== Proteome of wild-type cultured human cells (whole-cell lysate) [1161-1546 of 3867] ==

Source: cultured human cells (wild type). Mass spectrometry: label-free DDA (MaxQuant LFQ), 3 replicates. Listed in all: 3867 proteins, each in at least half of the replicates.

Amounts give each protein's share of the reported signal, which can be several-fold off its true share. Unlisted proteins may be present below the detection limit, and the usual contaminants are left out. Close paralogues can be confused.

rank,gene,protein id,protein name,share (%)
1161,MTPAP,Q9NVV4,"Poly(A) RNA polymerase, mitochondrial",0.013
1162,COX7A2L,O14548,"Cytochrome c oxidase subunit 7A2-like, mitochondrial",0.013
1163,TMEM11,P17152,"Transmembrane protein 11, mitochondrial",0.013
1164,PELP1,Q8IZL8,"Proline-, glutamic acid- and leucine-rich protein 1",0.013
1165,UTP18,Q9Y5J1,U3 small nucleolar RNA-associated protein 18 homolog,0.013
1166,NSUN2,Q08J23,RNA cytosine C(5)-methyltransferase NSUN2,0.013
1167,BOLA2,Q9H3K6,BolA-like protein 2,0.013
1168,POLR2A,P24928,DNA-directed RNA polymerase II subunit RPB1,0.013
1169,SNW1,Q13573,SNW domain-containing protein 1,0.013
1170,NDUFA6,P56556,NADH dehydrogenase [ubiquinone] 1 alpha subcomplex subunit 6,0.013
1171,NDUFA12,Q9UI09,NADH dehydrogenase [ubiquinone] 1 alpha subcomplex subunit 12,0.013
1172,GTPBP10,A4D1E9,GTP-binding protein 10,0.013
1173,SYNJ2BP,P57105,Synaptojanin-2-binding protein,0.013
1174,SEPTIN2,Q15019,Septin-2,0.013
1175,KPNA6,O60684,Importin subunit alpha-7,0.013
1176,PRP4K,Q13523,Serine/threonine-protein kinase PRP4 homolog,0.013
1177,USP39,Q53GS9,Ubiquitin carboxyl-terminal hydrolase 39,0.013
1178,MRPL52,Q86TS9,Large ribosomal subunit protein mL52,0.013
1179,SEPTIN7,Q16181,Septin-7,0.013
1180,AHNAK,Q09666,Neuroblast differentiation-associated protein AHNAK,0.013
1181,EMG1,Q92979,Ribosomal RNA small subunit methyltransferase NEP1,0.013
1182,DNTTIP2,Q5QJE6,Deoxynucleotidyltransferase terminal-interacting protein 2,0.013
1183,LSM2,Q9Y333,U6 snRNA-associated Sm-like protein LSm2,0.013
1184,PSMC1,P62191,26S proteasome regulatory subunit 4,0.013
1185,NUP160,Q12769,Nuclear pore complex protein Nup160,0.013
1186,VAMP2,P63027,Vesicle-associated membrane protein 2,0.013
1187,GUK1,Q16774,Guanylate kinase,0.013
1188,GBA1,P04062,Lysosomal acid glucosylceramidase,0.013
1189,MRPS31,Q92665,Small ribosomal subunit protein mS31,0.013
1190,CAD,P27708,Multifunctional protein CAD,0.013
1191,CSTF2,P33240,Cleavage stimulation factor subunit 2,0.013
1192,HM13,Q8TCT9,Signal peptide peptidase,0.013
1193,GNL2,Q13823,Nucleolar GTP-binding protein 2,0.013
1194,MMGT1,Q8N4V1,ER membrane protein complex subunit 5,0.013
1195,NOC2L,Q9Y3T9,Nucleolar complex protein 2 homolog,0.013
1196,RAC1,P63000,Ras-related C3 botulinum toxin substrate 1,0.013
1197,PDCD6IP,Q8WUM4,Programmed cell death 6-interacting protein,0.013
1198,DNAJA1,P31689,DnaJ homolog subfamily A member 1,0.013
1199,HMOX2,P30519,Heme oxygenase 2,0.013
1200,GAR1,Q9NY12,H/ACA ribonucleoprotein complex subunit 1,0.013
1201,NAPA,P54920,Alpha-soluble NSF attachment protein,0.013
1202,PPP2R5D,Q14738,Serine/threonine-protein phosphatase 2A 56 kDa regulatory subunit delta isoform,0.013
1203,GTF2I,P78347,General transcription factor II-I,0.013
1204,DNAJC7,Q99615,DnaJ homolog subfamily C member 7,0.013
1205,EPHX1,P07099,Epoxide hydrolase 1,0.013
1206,MRPL20,Q9BYC9,Large ribosomal subunit protein bL20m,0.013
1207,UTP15,Q8TED0,U3 small nucleolar RNA-associated protein 15 homolog,0.013
1208,CAMK2G,Q13555,Calcium/calmodulin-dependent protein kinase type II subunit gamma,0.013
1209,KIFC1,Q9BW19,Kinesin-like protein KIFC1,0.013
1210,EDF1,O60869,Endothelial differentiation-related factor 1,0.013
1211,PGRMC2,O15173,Membrane-associated progesterone receptor component 2,0.013
1212,STK3,Q13188,Serine/threonine-protein kinase 3,0.013
1213,ABHD10,Q9NUJ1,"Palmitoyl-protein thioesterase ABHD10, mitochondrial",0.013
1214,LNPK,Q9C0E8,Endoplasmic reticulum junction formation protein lunapark,0.013
1215,ARL8B,Q9NVJ2,ADP-ribosylation factor-like protein 8B,0.013
1216,CCDC124,Q96CT7,Coiled-coil domain-containing protein 124,0.013
1217,LAMTOR5,O43504,Ragulator complex protein LAMTOR5,0.013
1218,CORO7,P57737,Coronin-7,0.013
1219,PSMD4,P55036,26S proteasome non-ATPase regulatory subunit 4,0.013
1220,AIMP2,Q13155,Aminoacyl tRNA synthase complex-interacting multifunctional protein 2,0.013
1221,ELMOD2,Q8IZ81,ELMO domain-containing protein 2,0.013
1222,LRPAP1,P30533,Alpha-2-macroglobulin receptor-associated protein,0.013
1223,SMC4,Q9NTJ3,Structural maintenance of chromosomes protein 4,0.012
1224,BLMH,Q13867,Bleomycin hydrolase,0.012
1225,EPCAM,P16422,Epithelial cell adhesion molecule,0.012
1226,NUP43,Q8NFH3,Nucleoporin Nup43,0.012
1227,HACL1,Q9UJ83,2-hydroxyacyl-CoA lyase 1,0.012
1228,NDUFC2/NDUFC2-KCTD14,O95298,NADH dehydrogenase [ubiquinone] 1 subunit C2,0.012
1229,STAU1,O95793,Double-stranded RNA-binding protein Staufen homolog 1,0.012
1230,MRPL48,Q96GC5,Large ribosomal subunit protein mL48,0.012
1231,SMC3,Q9UQE7,Structural maintenance of chromosomes protein 3,0.012
1232,GNS,P15586,N-acetylglucosamine-6-sulfatase,0.012
1233,OCIAD2,Q56VL3,OCIA domain-containing protein 2,0.012
1234,ARL6IP5,O75915,PRA1 family protein 3,0.012
1235,CALCOCO2,Q13137,Calcium-binding and coiled-coil domain-containing protein 2,0.012
1236,AK3,Q9UIJ7,"GTP:AMP phosphotransferase AK3, mitochondrial",0.012
1237,DHCR7,Q9UBM7,7-dehydrocholesterol reductase,0.012
1238,MRPS11,P82912,Small ribosomal subunit protein uS11m,0.012
1239,FIS1,Q9Y3D6,Mitochondrial fission 1 protein,0.012
1240,ABHD11,Q8NFV4,sn-1-specific diacylglycerol lipase ABHD11,0.012
1241,MPHOSPH10,O00566,U3 small nucleolar ribonucleoprotein protein MPP10,0.012
1242,MSN,P26038,Moesin,0.012
1243,AP2A1,O95782,AP-2 complex subunit alpha-1,0.012
1244,MLLT11,Q13015,Protein AF1q,0.012
1245,MGME1,Q9BQP7,Mitochondrial genome maintenance exonuclease 1,0.012
1246,LUC7L3,O95232,Luc7-like protein 3,0.012
1247,NAP1L4,Q99733,Nucleosome assembly protein 1-like 4,0.012
1248,PIGS,Q96S52,GPI-anchor transamidase component PIGS,0.012
1249,NLRX1,Q86UT6,NLR family member X1,0.012
1250,GSPT1,P15170,Eukaryotic peptide chain release factor GTP-binding subunit ERF3A,0.012
1251,EMC8,O43402,ER membrane protein complex subunit 8,0.012
1252,API5,Q9BZZ5,Apoptosis inhibitor 5,0.012
1253,FARSB,Q9NSD9,Phenylalanine--tRNA ligase beta subunit,0.012
1254,AKAP8L,Q9ULX6,A-kinase anchor protein 8-like,0.012
1255,MRPL57,Q9BQC6,Large ribosomal subunit protein mL63,0.012
1256,IPO4,Q8TEX9,Importin-4,0.012
1257,TARS2,Q9BW92,"Threonine--tRNA ligase, mitochondrial",0.012
1258,VCL,P18206,Vinculin,0.012
1259,SF3A2,Q15428,Splicing factor 3A subunit 2,0.012
1260,DNAJC11,Q9NVH1,DnaJ homolog subfamily C member 11,0.012
1261,ROMO1,P60602,Reactive oxygen species modulator 1,0.012
1262,GGH,Q92820,Gamma-glutamyl hydrolase,0.012
1263,MAGT1,Q9H0U3,Dolichyl-diphosphooligosaccharide--protein glycosyltransferase subunit MAGT1,0.012
1264,DDX23,Q9BUQ8,Probable ATP-dependent RNA helicase DDX23,0.012
1265,NMT1,P30419,Glycylpeptide N-tetradecanoyltransferase 1,0.012
1266,NUP35,Q8NFH5,Nucleoporin NUP35,0.012
1267,CD59,P13987,CD59 glycoprotein,0.012
1268,TIMM17A,Q99595,Mitochondrial import inner membrane translocase subunit Tim17-A,0.012
1269,DSC2,Q02487,Desmocollin-2,0.012
1270,SKIC8,Q9GZS3,Superkiller complex protein 8,0.012
1271,HDAC2,Q92769,Histone deacetylase 2,0.012
1272,TXN2,Q99757,"Thioredoxin, mitochondrial",0.012
1273,ACTR2,P61160,Actin-related protein 2,0.012
1274,MRPS28,Q9Y2Q9,Small ribosomal subunit protein bS1m,0.012
1275,NOP10,Q9NPE3,H/ACA ribonucleoprotein complex subunit 3,0.012
1276,COQ8B,Q96D53,"Atypical kinase COQ8B, mitochondrial",0.012
1277,SRP68,Q9UHB9,Signal recognition particle subunit SRP68,0.012
1278,PPP2CA,P67775,Serine/threonine-protein phosphatase 2A catalytic subunit alpha isoform,0.012
1279,TMED5,Q9Y3A6,Transmembrane emp24 domain-containing protein 5,0.012
1280,RAB9A,P51151,Ras-related protein Rab-9A,0.012
1281,FMNL2,Q96PY5,Formin-like protein 2,0.012
1282,NARS1,O43776,"Asparagine--tRNA ligase, cytoplasmic",0.012
1283,CDH2,P19022,Cadherin-2,0.012
1284,MCU,Q8NE86,"Calcium uniporter protein, mitochondrial",0.012
1285,FAHD2A,Q96GK7,"Oxaloacetate tautomerase FAHD2A, mitochondrial",0.012
1286,PWP2,Q15269,Periodic tryptophan protein 2 homolog,0.012
1287,CAPRIN1,Q14444,Caprin-1,0.012
1288,SRSF5,Q13243,Serine/arginine-rich splicing factor 5,0.012
1289,FARSA,Q9Y285,Phenylalanine--tRNA ligase alpha subunit,0.012
1290,GSR,P00390,"Glutathione reductase, mitochondrial",0.012
1291,CAT,P04040,Catalase,0.012
1292,NOL6,Q9H6R4,Nucleolar protein 6,0.012
1293,TMOD3,Q9NYL9,Tropomodulin-3,0.012
1294,SEC61A1,P61619,Protein transport protein Sec61 subunit alpha isoform 1,0.012
1295,GCN1,Q92616,Stalled ribosome sensor GCN1,0.012
1296,PSMA2,P25787,Proteasome subunit alpha type-2,0.012
1297,NT5DC2,Q9H857,5'-nucleotidase domain-containing protein 2,0.012
1298,HIGD2A,Q9BW72,"HIG1 domain family member 2A, mitochondrial",0.012
1299,THOC6,Q86W42,THO complex subunit 6,0.011
1300,ARL6IP1,Q15041,ADP-ribosylation factor-like protein 6-interacting protein 1,0.011
1301,GADD45GIP1,Q8TAE8,Large ribosomal subunit protein mL64,0.011
1302,UBR4,Q5T4S7,E3 ubiquitin-protein ligase UBR4,0.011
1303,EMC10,Q5UCC4,ER membrane protein complex subunit 10,0.011
1304,ATP6V1G1,O75348,V-type proton ATPase subunit G 1,0.011
1305,RAB18,Q9NP72,Ras-related protein Rab-18,0.011
1306,PPT1,P50897,Palmitoyl-protein thioesterase 1,0.011
1307,MAT2A,P31153,S-adenosylmethionine synthase isoform type-2,0.011
1308,MRPS18B,Q9Y676,Small ribosomal subunit protein mS40,0.011
1309,GATC,O43716,"Glutamyl-tRNA(Gln) amidotransferase subunit C, mitochondrial",0.011
1310,DDX47,Q9H0S4,Probable ATP-dependent RNA helicase DDX47,0.011
1311,MEAF6,Q9HAF1,Chromatin modification-related protein MEAF6,0.011
1312,TIMM17B,O60830,Mitochondrial import inner membrane translocase subunit Tim17-B,0.011
1313,MRPL19,P49406,Large ribosomal subunit protein bL19m,0.011
1314,BMS1,Q14692,Ribosome biogenesis protein BMS1 homolog,0.011
1315,UTP14A,Q9BVJ6,U3 small nucleolar RNA-associated protein 14 homolog A,0.011
1316,PRPF38A,Q8NAV1,Pre-mRNA-splicing factor 38A,0.011
1317,AIMP1,Q12904,Aminoacyl tRNA synthase complex-interacting multifunctional protein 1,0.011
1318,PSMB7,Q99436,Proteasome subunit beta type-7,0.011
1319,ABCE1,P61221,ATP-binding cassette sub-family E member 1,0.011
1320,PRKCA,P17252,Protein kinase C alpha type,0.011
1321,UQCRQ,O14949,Cytochrome b-c1 complex subunit 8,0.011
1322,MRPL54,Q6P161,Large ribosomal subunit protein mL54,0.011
1323,HARS1,P12081,"Histidine--tRNA ligase, cytoplasmic",0.011
1324,BUB3,O43684,Mitotic checkpoint protein BUB3,0.011
1325,HCCS,P53701,Holocytochrome c-type synthase,0.011
1326,MRPS14,O60783,Small ribosomal subunit protein uS14m,0.011
1327,HMGB3,O15347,High mobility group protein B3,0.011
1328,ABCF1,Q8NE71,ATP-binding cassette sub-family F member 1,0.011
1329,GCDH,Q92947,"Glutaryl-CoA dehydrogenase, mitochondrial",0.011
1330,UBQLN1,Q9UMX0,Ubiquilin-1,0.011
1331,UHRF1,Q96T88,E3 ubiquitin-protein ligase UHRF1,0.011
1332,MPC2,O95563,Mitochondrial pyruvate carrier 2,0.011
1333,ECPAS,Q5VYK3,Proteasome adapter and scaffold protein ECM29,0.011
1334,EEF1A2,Q05639,Elongation factor 1-alpha 2,0.011
1335,WDR46,O15213,WD repeat-containing protein 46,0.011
1336,GDI1,P31150,Rab GDP dissociation inhibitor alpha,0.011
1337,HTRA2,O43464,"Serine protease HTRA2, mitochondrial",0.011
1338,SRP72,O76094,Signal recognition particle subunit SRP72,0.011
1339,BYSL,Q13895,Bystin,0.011
1340,NUP214,P35658,Nuclear pore complex protein Nup214,0.011
1341,POLR2C,P19387,DNA-directed RNA polymerase II subunit RPB3,0.011
1342,SGPL1,O95470,Sphingosine-1-phosphate lyase 1,0.011
1343,P3H1,Q32P28,Prolyl 3-hydroxylase 1,0.011
1344,HMGN1,P05114,Non-histone chromosomal protein HMG-14,0.011
1345,ELOC,Q15369,Elongin-C,0.011
1346,SELENOI,Q9C0D9,Ethanolaminephosphotransferase 1,0.011
1347,PSPC1,Q8WXF1,Paraspeckle component 1,0.011
1348,MCAT,Q8IVS2,"Malonyl-CoA-acyl carrier protein transacylase, mitochondrial",0.011
1349,NUCB2,P80303,Nucleobindin-2,0.011
1350,HDLBP,Q00341,Vigilin,0.011
1351,CLPTM1,O96005,Putative lipid scramblase CLPTM1,0.011
1352,FEN1,P39748,Flap endonuclease 1,0.011
1353,IGF2R,P11717,Cation-independent mannose-6-phosphate receptor,0.011
1354,MRPL17,Q9NRX2,Large ribosomal subunit protein bL17m,0.011
1355,PFDN2,Q9UHV9,Prefoldin subunit 2,0.011
1356,SUPT6H,Q7KZ85,Transcription elongation factor SPT6,0.011
1357,CARS2,Q9HA77,"Probable cysteine--tRNA ligase, mitochondrial",0.011
1358,CD2BP2,O95400,CD2 antigen cytoplasmic tail-binding protein 2,0.011
1359,NDUFAB1,O14561,"Acyl carrier protein, mitochondrial",0.011
1360,HEXA,P06865,Beta-hexosaminidase subunit alpha,0.011
1361,MRPL1,Q9BYD6,Large ribosomal subunit protein uL1m,0.011
1362,RRP1,P56182,Ribosomal RNA processing protein 1 homolog A,0.011
1363,HAT1,O14929,Histone acetyltransferase type B catalytic subunit,0.011
1364,PPP2R2A,P63151,Serine/threonine-protein phosphatase 2A 55 kDa regulatory subunit B alpha isoform,0.011
1365,GLA,P06280,Alpha-galactosidase A,0.011
1366,OSBPL8,Q9BZF1,Oxysterol-binding protein-related protein 8,0.011
1367,ETF1,P62495,Eukaryotic peptide chain release factor subunit 1,0.011
1368,CTPS1,P17812,CTP synthase 1,0.011
1369,EIF3H,O15372,Eukaryotic translation initiation factor 3 subunit H,0.011
1370,AKR7A2,O43488,Aflatoxin B1 aldehyde reductase member 2,0.011
1371,RAB34,Q9BZG1,Ras-related protein Rab-34,0.011
1372,SREK1,Q8WXA9,Splicing regulatory glutamine/lysine-rich protein 1,0.011
1373,BAG2,O95816,BAG family molecular chaperone regulator 2,0.011
1374,TICAM2/TMED7,Q86XR7,TIR domain-containing adapter molecule 2,0.011
1375,SRPRA,P08240,Signal recognition particle receptor subunit alpha,0.011
1376,EIF2S2,P20042,Eukaryotic translation initiation factor 2 subunit 2,0.011
1377,SMC5,Q8IY18,Structural maintenance of chromosomes protein 5,0.011
1378,NENF,Q9UMX5,Neudesin,0.011
1379,COPB2,P35606,Coatomer subunit beta',0.011
1380,SQSTM1,Q13501,Sequestosome-1,0.01
1381,NUP155,O75694,Nuclear pore complex protein Nup155,0.01
1382,RNH1,P13489,Ribonuclease inhibitor,0.01
1383,ACTN1,P12814,Alpha-actinin-1,0.01
1384,MRPS18A,Q9NVS2,Large ribosomal subunit protein mL66,0.01
1385,NUP88,Q99567,Nuclear pore complex protein Nup88,0.01
1386,CDC42,P60953,Cell division control protein 42 homolog,0.01
1387,ALG5,Q9Y673,Dolichyl-phosphate beta-glucosyltransferase,0.01
1388,AUP1,Q9Y679,Lipid droplet-regulating VLDL assembly factor AUP1,0.01
1389,COQ6,Q9Y2Z9,"Ubiquinone biosynthesis monooxygenase COQ6, mitochondrial",0.01
1390,ARHGEF1,Q92888,Rho guanine nucleotide exchange factor 1,0.01
1391,WDFY1,Q8IWB7,WD repeat and FYVE domain-containing protein 1,0.01
1392,THOC5,Q13769,THO complex subunit 5,0.01
1393,CPNE1,Q99829,Copine-1,0.01
1394,CHCHD1,Q96BP2,Small ribosomal subunit protein mS37,0.01
1395,RDH13,Q8NBN7,Retinol dehydrogenase 13,0.01
1396,ACAD10,Q6JQN1,Acyl-CoA dehydrogenase family member 10,0.01
1397,ACOT8,O14734,Acyl-coenzyme A thioesterase 8,0.01
1398,ATP6AP1,Q15904,V-type proton ATPase subunit S1,0.01
1399,PRPF6,O94906,Pre-mRNA-processing factor 6,0.01
1400,VTA1,Q9NP79,Vacuolar protein sorting-associated protein VTA1 homolog,0.01
1401,UBE2I,P63279,SUMO-conjugating enzyme UBC9,0.01
1402,SLC25A10,Q9UBX3,Mitochondrial dicarboxylate carrier,0.01
1403,MIA3,Q5JRA6,Transport and Golgi organization protein 1 homolog,0.01
1404,RBM28,Q9NW13,RNA-binding protein 28,0.01
1405,NLE1,Q9NVX2,Notchless protein homolog 1,0.01
1406,DYNLRB1/DYNLRB2,Q9NP97,Dynein light chain roadblock-type 1,0.01
1407,GARS1,P41250,Glycine--tRNA ligase,0.01
1408,ATP6V0D1,P61421,V-type proton ATPase subunit d 1,0.01
1409,LGALS1,P09382,Galectin-1,0.01
1410,HPRT1,P00492,Hypoxanthine-guanine phosphoribosyltransferase,0.01
1411,ATP13A1,Q9HD20,Endoplasmic reticulum transmembrane helix translocase,0.01
1412,GORASP2,Q9H8Y8,Golgi reassembly-stacking protein 2,0.01
1413,H1-0,P07305,Histone H1.0,0.01
1414,SPCS3,P61009,Signal peptidase complex subunit 3,0.01
1415,COQ8A,Q8NI60,"Atypical kinase COQ8A, mitochondrial",0.01
1416,FHL1,Q13642,Four and a half LIM domains protein 1,0.01
1417,PPIG,Q13427,Peptidyl-prolyl cis-trans isomerase G,0.01
1418,TXNL1,O43396,Thioredoxin-like protein 1,0.01
1419,DAP3,P51398,Small ribosomal subunit protein mS29,0.01
1420,SEC23A,Q15436,Protein transport protein Sec23A,0.01
1421,UTP4,Q969X6,U3 small nucleolar RNA-associated protein 4 homolog,0.01
1422,PREB,Q9HCU5,Guanine nucleotide-exchange factor SEC12,0.01
1423,FASTKD2,Q9NYY8,"FAST kinase domain-containing protein 2, mitochondrial",0.01
1424,CHERP,Q8IWX8,Calcium homeostasis endoplasmic reticulum protein,0.01
1425,COASY,Q13057,Bifunctional coenzyme A synthase,0.01
1426,EMC7,Q9NPA0,Endoplasmic reticulum membrane protein complex subunit 7,0.01
1427,SDHAF2,Q9NX18,"Succinate dehydrogenase assembly factor 2, mitochondrial",0.01
1428,ACAA1,P09110,"3-ketoacyl-CoA thiolase, peroxisomal",0.01
1429,TOMM7,Q9P0U1,Mitochondrial import receptor subunit TOM7 homolog,0.0099
1430,CAPNS1,P04632,Calpain small subunit 1,0.0099
1431,GLDC,P23378,"Glycine dehydrogenase (decarboxylating), mitochondrial",0.0099
1432,COLGALT1,Q8NBJ5,Procollagen galactosyltransferase 1,0.0099
1433,ATPAF1,Q5TC12,ATP synthase mitochondrial F1 complex assembly factor 1,0.0099
1434,SNRPB2,P08579,U2 small nuclear ribonucleoprotein B'',0.0099
1435,ANKLE2,Q86XL3,Ankyrin repeat and LEM domain-containing protein 2,0.0099
1436,CLPB,Q9H078,Mitochondrial disaggregase,0.0099
1437,UBE2M,P61081,NEDD8-conjugating enzyme Ubc12,0.0099
1438,PAFAH1B1,P43034,Platelet-activating factor acetylhydrolase IB subunit beta,0.0099
1439,PLOD1,Q02809,"Procollagen-lysine,2-oxoglutarate 5-dioxygenase 1",0.0099
1440,GALNT2,Q10471,Polypeptide N-acetylgalactosaminyltransferase 2,0.0099
1441,TPM2,P07951,Tropomyosin beta chain,0.0099
1442,KDSR,Q06136,3-ketodihydrosphingosine reductase,0.0099
1443,LSM7,Q9UK45,U6 snRNA-associated Sm-like protein LSm7,0.0099
1444,GNAI1,P63096,Guanine nucleotide-binding protein G(i) subunit alpha-1,0.0098
1445,NOL7,Q9UMY1,U3 small nucleolar RNA-associated protein NOL7,0.0098
1446,CHMP5,Q9NZZ3,Charged multivesicular body protein 5,0.0098
1447,SEC11A,P67812,Signal peptidase complex catalytic subunit SEC11A,0.0098
1448,COX11,Q9Y6N1,"Cytochrome c oxidase assembly protein COX11, mitochondrial",0.0098
1449,CNDP2,Q96KP4,Cytosolic non-specific dipeptidase,0.0098
1450,ARL8A,Q96BM9,ADP-ribosylation factor-like protein 8A,0.0098
1451,RAB39A,Q14964,Ras-related protein Rab-39A,0.0098
1452,PSMB5,P28074,Proteasome subunit beta type-5,0.0098
1453,NUP50,Q9UKX7,Nuclear pore complex protein Nup50,0.0098
1454,PSMD7,P51665,26S proteasome non-ATPase regulatory subunit 7,0.0098
1455,IKBIP,Q70UQ0,Inhibitor of nuclear factor kappa-B kinase-interacting protein,0.0098
1456,MSI2,Q96DH6,RNA-binding protein Musashi homolog 2,0.0097
1457,IMP3,Q9NV31,U3 small nucleolar ribonucleoprotein protein IMP3,0.0097
1458,ALCAM,Q13740,CD166 antigen,0.0097
1459,EIF5B,O60841,Eukaryotic translation initiation factor 5B,0.0097
1460,LIG3,P49916,DNA ligase 3,0.0097
1461,CTSA,P10619,Lysosomal protective protein,0.0097
1462,LPCAT1,Q8NF37,Lysophosphatidylcholine acyltransferase 1,0.0097
1463,PTPN11,Q06124,Tyrosine-protein phosphatase non-receptor type 11,0.0096
1464,DHTKD1,Q96HY7,2-oxoadipate dehydrogenase complex component E1,0.0096
1465,ETFDH,Q16134,"Electron transfer flavoprotein-ubiquinone oxidoreductase, mitochondrial",0.0096
1466,EIF3K,Q9UBQ5,Eukaryotic translation initiation factor 3 subunit K,0.0096
1467,PQBP1,O60828,Polyglutamine-binding protein 1,0.0096
1468,DDX56,Q9NY93,Probable ATP-dependent RNA helicase DDX56,0.0096
1469,PNKD,Q8N490,Probable thioesterase PNKD,0.0096
1470,EARS2,Q5JPH6,"Nondiscriminating glutamyl-tRNA synthetase EARS2, mitochondrial",0.0096
1471,METAP2,P50579,Methionine aminopeptidase 2,0.0096
1472,HSPH1,Q92598,Heat shock protein 105 kDa,0.0096
1473,ATP6V0A1,Q93050,V-type proton ATPase 116 kDa subunit a 1,0.0096
1474,MBOAT7,Q96N66,Membrane-bound acylglycerophosphatidylinositol O-acyltransferase MBOAT7,0.0096
1475,NUP153,P49790,Nuclear pore complex protein Nup153,0.0096
1476,RAD21,O60216,Double-strand-break repair protein rad21 homolog,0.0096
1477,PLXNB2,O15031,Plexin-B2,0.0096
1478,CTSB,P07858,Cathepsin B,0.0096
1479,OSGEPL1,Q9H4B0,"tRNA N6-adenosine threonylcarbamoyltransferase, mitochondrial",0.0095
1480,TIMM8B,Q9Y5J9,Mitochondrial import inner membrane translocase subunit Tim8 B,0.0095
1481,SDF2,Q99470,Stromal cell-derived factor 2,0.0095
1482,TMCO1,Q9UM00,Calcium load-activated calcium channel,0.0095
1483,NCSTN,Q92542,Nicastrin,0.0095
1484,MAOA,P21397,Amine oxidase [flavin-containing] A,0.0095
1485,USP14,P54578,Ubiquitin carboxyl-terminal hydrolase 14,0.0095
1486,CEBPZ,Q03701,CCAAT/enhancer-binding protein zeta,0.0095
1487,RAD23B,P54727,UV excision repair protein RAD23 homolog B,0.0095
1488,STX4,Q12846,Syntaxin-4,0.0094
1489,RRP12,Q5JTH9,RRP12-like protein,0.0094
1490,TIMM9,Q9Y5J7,Mitochondrial import inner membrane translocase subunit Tim9,0.0094
1491,TFCP2,Q12800,Alpha-globin transcription factor CP2,0.0094
1492,EML4,Q9HC35,Echinoderm microtubule-associated protein-like 4,0.0094
1493,MRPL55,Q7Z7F7,Large ribosomal subunit protein mL55,0.0094
1494,PHF6,Q8IWS0,PHD finger protein 6,0.0094
1495,DDX6,P26196,Probable ATP-dependent RNA helicase DDX6,0.0094
1496,DNAJC8,O75937,DnaJ homolog subfamily C member 8,0.0094
1497,CYB5R1,Q9UHQ9,NADH-cytochrome b5 reductase 1,0.0094
1498,MRPL9,Q9BYD2,Large ribosomal subunit protein bL9m,0.0094
1499,SRM,P19623,Spermidine synthase,0.0093
1500,SUMO1/SUMO1P1,P63165,Small ubiquitin-related modifier 1,0.0093
1501,AATF,Q9NY61,Protein AATF,0.0093
1502,RHOG,P84095,Rho-related GTP-binding protein RhoG,0.0093
1503,EIF3M,Q7L2H7,Eukaryotic translation initiation factor 3 subunit M,0.0093
1504,NOP16,Q9Y3C1,Nucleolar protein 16,0.0093
1505,VRK1,Q99986,Serine/threonine-protein kinase VRK1,0.0093
1506,FARP1,Q9Y4F1,"FERM, ARHGEF and pleckstrin domain-containing protein 1",0.0093
1507,FAM162A,Q96A26,Protein FAM162A,0.0092
1508,SUN2,Q9UH99,SUN domain-containing protein 2,0.0092
1509,EIF3J,O75822,Eukaryotic translation initiation factor 3 subunit J,0.0092
1510,RHOT1,Q8IXI2,Mitochondrial Rho GTPase 1,0.0092
1511,MRPS12,O15235,Small ribosomal subunit protein uS12m,0.0092
1512,EPHA7,Q15375,Ephrin type-A receptor 7,0.0092
1513,PTPN1,P18031,Tyrosine-protein phosphatase non-receptor type 1,0.0092
1514,DAD1,P61803,Dolichyl-diphosphooligosaccharide--protein glycosyltransferase subunit DAD1,0.0092
1515,NOC3L,Q8WTT2,Nucleolar complex protein 3 homolog,0.0092
1516,MRPS34,P82930,Small ribosomal subunit protein mS34,0.0092
1517,KPNA3,O00505,Importin subunit alpha-4,0.0092
1518,LSM8,O95777,U6 snRNA-associated Sm-like protein LSm8,0.0092
1519,ACAD9,Q9H845,"Complex I assembly factor ACAD9, mitochondrial",0.0092
1520,AARS1,P49588,"Alanine--tRNA ligase, cytoplasmic",0.0092
1521,MICOS10,Q5TGZ0,MICOS complex subunit MIC10,0.0092
1522,TTLL12,Q14166,Tubulin--tyrosine ligase-like protein 12,0.0092
1523,MRPS26,Q9BYN8,Small ribosomal subunit protein mS26,0.0092
1524,MRPL18,Q9H0U6,Large ribosomal subunit protein uL18m,0.0091
1525,MINPP1,Q9UNW1,Multiple inositol polyphosphate phosphatase 1,0.0091
1526,PICALM,Q13492,Phosphatidylinositol-binding clathrin assembly protein,0.0091
1527,DDX50,Q9BQ39,ATP-dependent RNA helicase DDX50,0.0091
1528,PSMD14,O00487,26S proteasome non-ATPase regulatory subunit 14,0.0091
1529,DBT,P11182,"Lipoamide acyltransferase component of branched-chain alpha-keto acid dehydrogenase complex, mitochondrial",0.0091
1530,CDC37,Q16543,Hsp90 co-chaperone Cdc37,0.0091
1531,NVL,O15381,Nuclear valosin-containing protein-like,0.0091
1532,SCCPDH,Q8NBX0,Saccharopine dehydrogenase-like oxidoreductase,0.0091
1533,DNAJC19,Q96DA6,Mitochondrial import inner membrane translocase subunit TIM14,0.0091
1534,RAB13,P51153,Ras-related protein Rab-13,0.009
1535,PDLIM1,O00151,PDZ and LIM domain protein 1,0.009
1536,QRSL1,Q9H0R6,"Glutamyl-tRNA(Gln) amidotransferase subunit A, mitochondrial",0.009
1537,ACADS,P16219,"Short-chain specific acyl-CoA dehydrogenase, mitochondrial",0.009
1538,THOC2,Q8NI27,THO complex subunit 2,0.009
1539,SOAT1,P35610,Sterol O-acyltransferase 1,0.009
1540,DDX51,Q8N8A6,ATP-dependent RNA helicase DDX51,0.009
1541,PSMB3,P49720,Proteasome subunit beta type-3,0.009
1542,STUB1,Q9UNE7,E3 ubiquitin-protein ligase CHIP,0.009
1543,LYN,P07948,Tyrosine-protein kinase Lyn,0.009
1544,TSN,Q15631,Translin,0.009
1545,FASTKD5,Q7L8L6,"FAST kinase domain-containing protein 5, mitochondrial",0.0089
1546,COPA,P53621,Coatomer subunit alpha,0.0089